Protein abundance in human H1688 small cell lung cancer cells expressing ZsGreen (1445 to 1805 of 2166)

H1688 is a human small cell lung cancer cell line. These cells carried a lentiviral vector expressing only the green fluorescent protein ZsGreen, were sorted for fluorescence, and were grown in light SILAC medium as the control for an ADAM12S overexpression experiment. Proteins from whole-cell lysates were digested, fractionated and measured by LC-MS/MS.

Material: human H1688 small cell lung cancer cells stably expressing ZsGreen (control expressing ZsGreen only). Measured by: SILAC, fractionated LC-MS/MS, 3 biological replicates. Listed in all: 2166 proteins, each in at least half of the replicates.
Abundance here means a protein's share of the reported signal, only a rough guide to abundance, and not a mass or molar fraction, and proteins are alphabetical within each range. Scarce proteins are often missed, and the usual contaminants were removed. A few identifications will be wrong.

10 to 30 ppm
gene	protein_name
AARS2	Alanine--tRNA ligase, mitochondrial
ABHD10	Palmitoyl-protein thioesterase ABHD10, mitochondrial
ACACA	Acetyl-CoA carboxylase 1
ACAD9	Complex I assembly factor ACAD9, mitochondrial
ACY1	Aminoacylase-1
ADAR	Double-stranded RNA-specific adenosine deaminase
ADPRS	ADP-ribosylhydrolase ARH3
ADSS2	Adenylosuccinate synthetase isozyme 2
AGPS	Alkyldihydroxyacetonephosphate synthase, peroxisomal
AIP	AH receptor-interacting protein
AK4	Adenylate kinase 4, mitochondrial
ANP32E	Acidic leucine-rich nuclear phosphoprotein 32 family member E
ANPEP	Aminopeptidase N
AP1B1	AP-1 complex subunit beta-1
AP1S1	AP-1 complex subunit sigma-1A
AP2A1	AP-2 complex subunit alpha-1
AP3M1	AP-3 complex subunit mu-1
AP3S1	AP-3 complex subunit sigma-1
AQR	RNA helicase aquarius
ARF5	ADP-ribosylation factor 5
ARL1	ADP-ribosylation factor-like protein 1
ARL3	ADP-ribosylation factor-like protein 3
ARL6IP5	PRA1 family protein 3
ATAD3B	ATPase family AAA domain-containing protein 3B
ATP6V1G1	V-type proton ATPase subunit G 1
ATXN2	Ataxin-2
BASP1	Brain acid soluble protein 1
BCAR1	Breast cancer anti-estrogen resistance protein 1
BCAR3	Breast cancer anti-estrogen resistance protein 3
BCAS2	Pre-mRNA-splicing factor SPF27
BCL2L13	Bcl-2-like protein 13
BPNT1	3'(2'),5'-bisphosphate nucleotidase 1
BUD31	Protein BUD31 homolog
CAB39	Calcium-binding protein 39
CALD1	Caldesmon
CAMK2D	Calcium/calmodulin-dependent protein kinase type II subunit delta
CAP2	Adenylyl cyclase-associated protein 2
CARM1	Histone-arginine methyltransferase CARM1
CBFB	Core-binding factor subunit beta
CBR3	Carbonyl reductase [NADPH] 3
CCAR1	Cell division cycle and apoptosis regulator protein 1
CCDC50	Coiled-coil domain-containing protein 50
CD2AP	CD2-associated protein
CD2BP2	CD2 antigen cytoplasmic tail-binding protein 2
CDK9	Cyclin-dependent kinase 9
CHCHD2/CHCHD2P9	Coiled-coil-helix-coiled-coil-helix domain-containing protein 2
CIAPIN1	Anamorsin
CISD1	CDGSH iron-sulfur domain-containing protein 1
CISD2	CDGSH iron-sulfur domain-containing protein 2
CLN6	Ceroid-lipofuscinosis neuronal protein 6
CLPX	ATP-dependent clpX-like chaperone, mitochondrial
CLUH	Clustered mitochondria protein homolog
CNOT1	CCR4-NOT transcription complex subunit 1
COPS7A	COP9 signalosome complex subunit 7a
COPS8	COP9 signalosome complex subunit 8
COX7A2	Cytochrome c oxidase subunit 7A2, mitochondrial
CPM	Carboxypeptidase M
CPSF2	Cleavage and polyadenylation specificity factor subunit 2
CPSF7	Cleavage and polyadenylation specificity factor subunit 7
CPT1A	Carnitine O-palmitoyltransferase 1, liver isoform
CSTF1	Cleavage stimulation factor subunit 1
CSTF3	Cleavage stimulation factor subunit 3
CTBP1	C-terminal-binding protein 1
CTNNB1	Catenin beta-1
CTNND1	Catenin delta-1
CTSA	Lysosomal protective protein
CUL1	Cullin-1
CUL7	Cullin-7
CWC15	Spliceosome-associated protein CWC15 homolog
DDAH2	Putative hydrolase DDAH2
DDRGK1	DDRGK domain-containing protein 1
DDX19A/DDX19B	ATP-dependent RNA helicase DDX19A
DDX41	Probable ATP-dependent RNA helicase DDX41
DDX54	ATP-dependent RNA helicase DDX54
DDX56	Probable ATP-dependent RNA helicase DDX56
DERL1	Derlin-1
DFFA	DNA fragmentation factor subunit alpha
DHCR7	7-dehydrocholesterol reductase
DHX29	ATP-dependent RNA helicase DHX29
DPYSL3	Dihydropyrimidinase-related protein 3
DR1	Protein Dr1
DYNC1LI1	Cytoplasmic dynein 1 light intermediate chain 1
EHD4	EH domain-containing protein 4
EIF2B2	Translation initiation factor eIF2B subunit beta
ELAC2	Zinc phosphodiesterase ELAC protein 2
EMC1	ER membrane protein complex subunit 1
EML2	Echinoderm microtubule-associated protein-like 2
ERBIN	Erbin
ERLIN2	Erlin-2
EXOC4	Exocyst complex component 4
EXOSC10	Exosome complex component 10
EXOSC3	Exosome complex component RRP40
EXOSC9	Exosome complex component RRP45
FAHD1	Oxaloacetate tautomerase FAHD1, mitochondrial
FAM50A	Protein FAM50A
FHL1	Four and a half LIM domains protein 1
FHOD1	FH1/FH2 domain-containing protein 1
FKBP10	Peptidyl-prolyl cis-trans isomerase FKBP10
FKBP15	FK506-binding protein 15
FXR2	RNA-binding protein FXR2
GAPVD1	GTPase-activating protein and VPS9 domain-containing protein 1
GAR1	H/ACA ribonucleoprotein complex subunit 1
GCLM	Glutamate--cysteine ligase regulatory subunit
GCSH	Glycine cleavage system H protein, mitochondrial
GFM1	Elongation factor G, mitochondrial
GLDC	Glycine dehydrogenase (decarboxylating), mitochondrial
GMPPA	Mannose-1-phosphate guanylyltransferase regulatory subunit alpha
GNAS	Guanine nucleotide-binding protein G(s) subunit alpha isoforms short
GNB1	Guanine nucleotide-binding protein G(I)/G(S)/G(T) subunit beta-1
GSK3A	Glycogen synthase kinase-3 alpha
GSTK1	Glutathione S-transferase kappa 1
GTF2F2	General transcription factor IIF subunit 2
H1-10	Histone H1.10
HDAC1	Histone deacetylase 1
HERC5	E3 ISG15--protein ligase HERC5
HIBADH	3-hydroxyisobutyrate dehydrogenase, mitochondrial
HK1	Hexokinase-1
HNRNPH2	Heterogeneous nuclear ribonucleoprotein H2
HPCAL1/HPCA	Hippocalcin-like protein 1
HSPA14	Heat shock 70 kDa protein 14
IDE	Insulin-degrading enzyme
IDH3B	Isocitrate dehydrogenase [NAD] subunit beta, mitochondrial
IK	Protein Red
IKBIP	Inhibitor of nuclear factor kappa-B kinase-interacting protein
ILVBL	2-hydroxyacyl-CoA lyase 2
IRF2BPL	Probable E3 ubiquitin-protein ligase IRF2BPL
ITGA6	Integrin alpha-6
IVD	Isovaleryl-CoA dehydrogenase, mitochondrial
KDM1A	Lysine-specific histone demethylase 1A
KIF21A	Kinesin-like protein KIF21A
KIF4A	Chromosome-associated kinesin KIF4A
KIFC1	Kinesin-like protein KIFC1
KYAT3	Kynurenine--oxoglutarate transaminase 3
LARP4	La-related protein 4
LAS1L	Ribosomal biogenesis protein LAS1L
LIN28B	Protein lin-28 homolog B
LNPEP	Leucyl-cystinyl aminopeptidase
LSM4	U6 snRNA-associated Sm-like protein LSm4
LSM7	U6 snRNA-associated Sm-like protein LSm7
LSM8	U6 snRNA-associated Sm-like protein LSm8
LTN1	E3 ubiquitin-protein ligase listerin
LUZP1	Leucine zipper protein 1
M6PR	Cation-dependent mannose-6-phosphate receptor
MAP7D1	MAP7 domain-containing protein 1
MCCC2	Methylcrotonoyl-CoA carboxylase beta chain, mitochondrial
MCMBP	Mini-chromosome maintenance complex-binding protein
MEPCE	7SK snRNA methylphosphate capping enzyme
MMGT1	ER membrane protein complex subunit 5
MMS19	MMS19 nucleotide excision repair protein homolog
MOGS	Mannosyl-oligosaccharide glucosidase
MOV10	Helicase MOV-10
MPP2	MAGUK p55 subfamily member 2
MPST	3-mercaptopyruvate sulfurtransferase
MRPL27	Large ribosomal subunit protein bL27m
MRPL3	Large ribosomal subunit protein uL3m
MRPL4	Large ribosomal subunit protein uL4m
MRPL49	Large ribosomal subunit protein mL49
MRPS11	Small ribosomal subunit protein uS11m
MRPS21	Small ribosomal subunit protein bS21m
MRPS22	Small ribosomal subunit protein mS22
MRPS27	Small ribosomal subunit protein mS27
MRPS34	Small ribosomal subunit protein mS34
MRPS35	Small ribosomal subunit protein mS35
MRPS5	Small ribosomal subunit protein uS5m
MRPS9	Small ribosomal subunit protein uS9m
MSH6	DNA mismatch repair protein Msh6
MTA1	Metastasis-associated protein MTA1
MTDH	Protein LYRIC
MTX1	Metaxin-1
MYADM	Myeloid-associated differentiation marker
MYCBP	c-Myc-binding protein
MYCBP2	E3 ubiquitin-protein ligase MYCBP2
NAE1	NEDD8-activating enzyme E1 regulatory subunit
NAP1L4	Nucleosome assembly protein 1-like 4
NAXE	NAD(P)H-hydrate epimerase
NCKAP1	Nck-associated protein 1
NCLN	BOS complex subunit NCLN
NCOA5	Nuclear receptor coactivator 5
NCSTN	Nicastrin
NDUFAB1	Acyl carrier protein, mitochondrial
NDUFB9	NADH dehydrogenase [ubiquinone] 1 beta subcomplex subunit 9
NDUFV3	NADH dehydrogenase [ubiquinone] flavoprotein 3, mitochondrial
NIT2	Omega-amidase NIT2
NLN	Neurolysin, mitochondrial
NMES1	Normal mucosa of esophagus-specific gene 1 protein
NOC2L	Nucleolar complex protein 2 homolog
NOL7	U3 small nucleolar RNA-associated protein NOL7
NOL9	Polynucleotide 5'-hydroxyl-kinase NOL9
NOP10	H/ACA ribonucleoprotein complex subunit 3
NOP14	Nucleolar protein 14
NRDC	Nardilysin
NSF	Vesicle-fusing ATPase
NSUN5/NSUN5P2	28S rRNA (cytosine-C(5))-methyltransferase
NUCB2	Nucleobindin-2
NUDCD2	NudC domain-containing protein 2
NUP35	Nucleoporin NUP35
NUP37	Nucleoporin Nup37
NUP98	Nuclear pore complex protein Nup98-Nup96
NXF1	Nuclear RNA export factor 1
OPA1	Dynamin-like GTPase OPA1, mitochondrial
OSBP	Oxysterol-binding protein 1
PAIP1	Polyadenylate-binding protein-interacting protein 1
PAK4	Serine/threonine-protein kinase PAK 4
PAWR	PRKC apoptosis WT1 regulator protein
PBDC1	Protein PBDC1
PCK2	Phosphoenolpyruvate carboxykinase [GTP], mitochondrial
PDCD10	Programmed cell death protein 10
PDLIM5	PDZ and LIM domain protein 5
PELO	Protein pelota homolog
PGM2	Phosphopentomutase
PI4K2A	Phosphatidylinositol 4-kinase type 2-alpha
PICALM	Phosphatidylinositol-binding clathrin assembly protein
PIH1D1	PIH1 domain-containing protein 1
PIN1	Peptidyl-prolyl cis-trans isomerase NIMA-interacting 1
PIR	Pirin
PMPCB	Mitochondrial-processing peptidase subunit beta
PNPO	Pyridoxine-5'-phosphate oxidase
PNPT1	Polyribonucleotide nucleotidyltransferase 1, mitochondrial
POGZ	Pogo transposable element with ZNF domain
POLE3	DNA polymerase epsilon subunit 3
POLR1C	DNA-directed RNA polymerases I and III subunit RPAC1
POLR1E	DNA-directed RNA polymerase I subunit RPA49
POLR2B	DNA-directed RNA polymerase II subunit RPB2
PON2	Serum paraoxonase/arylesterase 2
PPID	Peptidyl-prolyl cis-trans isomerase D
PPIL3	Peptidyl-prolyl cis-trans isomerase-like 3
PPM1F	Protein phosphatase 1F
PPP1R11	E3 ubiquitin-protein ligase PPP1R11
PPP1R8	Nuclear inhibitor of protein phosphatase 1
PPP4R2	Serine/threonine-protein phosphatase 4 regulatory subunit 2
PPT1	Palmitoyl-protein thioesterase 1
PPWD1	Peptidylprolyl isomerase domain and WD repeat-containing protein 1
PREP	Prolyl endopeptidase
PRKACA	cAMP-dependent protein kinase catalytic subunit alpha
PRPS2	Ribose-phosphate pyrophosphokinase 2
PRPSAP2	Phosphoribosyl pyrophosphate synthase-associated protein 2
PSMD9	26S proteasome non-ATPase regulatory subunit 9
PSMF1	Proteasome inhibitor PI31 subunit
PSMG1	Proteasome assembly chaperone 1
PTGES2	Prostaglandin E synthase 2
PTPN11	Tyrosine-protein phosphatase non-receptor type 11
PTRH2	Peptidyl-tRNA hydrolase 2, mitochondrial
QTRT2	Queuine tRNA-ribosyltransferase accessory subunit 2
RAB3GAP1	Rab3 GTPase-activating protein catalytic subunit
RALB	Ras-related protein Ral-B
RAP2C	Ras-related protein Rap-2c
RBM12B	RNA-binding protein 12B
RBM42	RNA-binding protein 42
RCN3	Reticulocalbin-3
RFC5	Replication factor C subunit 5
RFX1	MHC class II regulatory factor RFX1
RHEB	GTP-binding protein Rheb
RIDA	2-iminobutanoate/2-iminopropanoate deaminase
RNMT	mRNA cap guanine-N(7) methyltransferase
RPA2	Replication protein A 32 kDa subunit
RPAP3	RNA polymerase II-associated protein 3
RPL7L1	Ribosomal protein uL30-like
RPRD1B	Regulation of nuclear pre-mRNA domain-containing protein 1B
RRAS	Ras-related protein R-Ras
RTCA	RNA 3'-terminal phosphate cyclase
RTRAF	RNA transcription, translation and transport factor protein
SAMM50	Sorting and assembly machinery component 50 homolog
SCAMP2	Secretory carrier-associated membrane protein 2
SCARB2	Lysosome membrane protein 2
SCFD1	Sec1 family domain-containing protein 1
SCO1	Protein SCO1 homolog, mitochondrial
SDF4	45 kDa calcium-binding protein
SEC16A	Protein transport protein Sec16A
SEC24B	Protein transport protein Sec24B
SEC24C	Protein transport protein Sec24C
SEPHS1	Selenide, water dikinase 1
SEPTIN8	Septin-8
SERPINE1	Plasminogen activator inhibitor 1
SF3A2	Splicing factor 3A subunit 2
SF3B6	Splicing factor 3B subunit 6
SH3GL1	Endophilin-A2
SH3GLB1	Endophilin-B1
SLC1A5	Neutral amino acid transporter B(0)
SLC25A22	Mitochondrial glutamate carrier 1
SLC7A1	High affinity cationic amino acid transporter 1
SMAD3	Mothers against decapentaplegic homolog 3
SMARCD2	SWI/SNF-related matrix-associated actin-dependent regulator of chromatin subfamily D member 2
SNX2	Sorting nexin-2
SNX3	Sorting nexin-3
SOAT1	Sterol O-acyltransferase 1
SOD2	Superoxide dismutase [Mn], mitochondrial
SON	Protein SON
SPC24	Kinetochore protein Spc24
SPCS3	Signal peptidase complex subunit 3
SPOUT1	28S rRNA (uridine-N(3))-methyltransferase
SRM	Spermidine synthase
SRP19	Signal recognition particle 19 kDa protein
SRRM1	Serine/arginine repetitive matrix protein 1
STAM/STAM2	Signal transducing adapter molecule 1
STAT1	Signal transducer and activator of transcription 1-alpha/beta
STK24	Serine/threonine-protein kinase 24
STT3B	Dolichyl-diphosphooligosaccharide--protein glycosyltransferase subunit STT3B
STX7	Syntaxin-7
SUN1	SUN domain-containing protein 1
SUPT4H1	Transcription elongation factor SPT4
SYAP1	Synapse-associated protein 1
SYMPK	Symplekin
TAX1BP3	Tax1-binding protein 3
TBC1D10B	TBC1 domain family member 10B
TBCD	Tubulin-specific chaperone D
TBL2	Transducin beta-like protein 2
TBL3	Transducin beta-like protein 3
TBRG4	FAST kinase domain-containing protein 4
TCF25	Ribosome quality control complex subunit TCF25
TGM2	Protein-glutamine gamma-glutamyltransferase 2
TIGAR	Fructose-2,6-bisphosphatase TIGAR
TM9SF2	Transmembrane 9 superfamily member 2
TMEM109	Voltage-gated monoatomic cation channel TMEM109
TMEM263	Transmembrane protein 263
TMEM43	Transmembrane protein 43
TMX1	Thioredoxin-related transmembrane protein 1
TMX2	Thioredoxin-related transmembrane protein 2
TOMM5	Mitochondrial import receptor subunit TOM5 homolog
TRIP13	Pachytene checkpoint protein 2 homolog
TRIP6	Thyroid receptor-interacting protein 6
TRMT10C	tRNA methyltransferase 10 homolog C
TSKS	Testis-specific serine kinase substrate
TSNAX	Translin-associated protein X
TUBG1/TUBG2	Tubulin gamma-1 chain
TXNDC9	Thioredoxin domain-containing protein 9
UBA6	Ubiquitin-like modifier-activating enzyme 6
UBE2M	NEDD8-conjugating enzyme Ubc12
UBE2Z	Ubiquitin-conjugating enzyme E2 Z
UFL1	E3 UFM1-protein ligase 1
UGP2	UTP--glucose-1-phosphate uridylyltransferase
UPP1	Uridine phosphorylase 1
UQCRQ	Cytochrome b-c1 complex subunit 8
URM1	Ubiquitin-related modifier 1
UTP4	U3 small nucleolar RNA-associated protein 4 homolog
VAMP7	Vesicle-associated membrane protein 7
VAPB	Vesicle-associated membrane protein-associated protein B/C
VPS26A	Vacuolar protein sorting-associated protein 26A
VTA1	Vacuolar protein sorting-associated protein VTA1 homolog
WBP2	WW domain-binding protein 2
WDR33	pre-mRNA 3' end processing protein WDR33
WDR43	WD repeat-containing protein 43
WDR77	Methylosome protein WDR77
XPNPEP1	Xaa-Pro aminopeptidase 1
XPOT	Exportin-T
YAP1	Transcriptional coactivator YAP1
ZC3H15	Zinc finger CCCH domain-containing protein 15
ZC3HAV1	Zinc finger CCCH-type antiviral protein 1
ZFR	Zinc finger RNA-binding protein
ZNF326	DBIRD complex subunit ZNF326

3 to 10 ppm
gene_name	protein
ENAH	Protein enabled homolog
HDAC7	Histone deacetylase 7
ITGA5	Integrin alpha-5
MED15	Mediator of RNA polymerase II transcription subunit 15
MRPS2	Small ribosomal subunit protein uS2m
MTX2	Metaxin-2
NUP88	Nuclear pore complex protein Nup88
OAS3	2'-5'-oligoadenylate synthase 3
PPFIBP1	Liprin-beta-1
PWP1	Periodic tryptophan protein 1 homolog
REPS1	RalBP1-associated Eps domain-containing protein 1
SNX6	Sorting nexin-6